## Saccharomyces cerevisiae GET4, Golgi to ER traffic protein 4

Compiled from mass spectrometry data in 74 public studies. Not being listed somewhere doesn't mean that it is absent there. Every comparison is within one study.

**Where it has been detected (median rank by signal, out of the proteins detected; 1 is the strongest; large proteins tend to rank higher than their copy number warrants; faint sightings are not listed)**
  cultured cells — #1000 of 3200 (71 studies, middle half 830 to 1300)
  meiotic cells — #910 of 2600 (1 study)

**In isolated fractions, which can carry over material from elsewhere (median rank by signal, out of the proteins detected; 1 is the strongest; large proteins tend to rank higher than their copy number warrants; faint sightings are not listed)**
  cultured cells, insoluble fraction — #530 of 3300 (1 study)
  cultured cells, 78,000 g pellet — #570 of 2800 (1 study)
  cultured cells, 24,000 g pellet — #950 of 3400 (1 study)
  cultured cells, nucleus — #950 of 3300 (1 study)

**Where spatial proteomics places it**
  cytosol — yeast cells

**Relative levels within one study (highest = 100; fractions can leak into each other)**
  fractions of cultured cells: 78,000 g pellet 100, 24,000 g pellet 61, 1,000 g pellet 51, cytosol 47, down to 6,000 g pellet 37

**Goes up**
  Saccharomyces cerevisiae bioethanol strain Ethanol Red grown in anaerobic glucose-limited chemostats | 12 °C vs 30 °C | 6.3× (n=3)

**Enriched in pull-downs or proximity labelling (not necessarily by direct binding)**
  anti-V5 pull-downs of V5-Pdr3 from W303 yeast cells vs anti-V5 pull-downs from W303 yeast cells (no V5 tag control) | V5-Pdr3 pull-down vs untagged control, both under import stress | quantified only in import stress (n=2)